# VIT_06s0004g07110, Gamma-interferon-inducible lysosomal thiol reductase in Vitis vinifera [D7SJS7]

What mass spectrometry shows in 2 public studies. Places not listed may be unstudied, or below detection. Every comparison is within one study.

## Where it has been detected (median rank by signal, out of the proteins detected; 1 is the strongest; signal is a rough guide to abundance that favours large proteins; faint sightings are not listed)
- berry mesocarp — #470 of 1400 (1 study)
- leaf petiole — #1100 of 3900 (1 study)
- leaf petiole (Vitis vinifera with Grapevine red blotch virus) — #1300 of 4000 (1 study)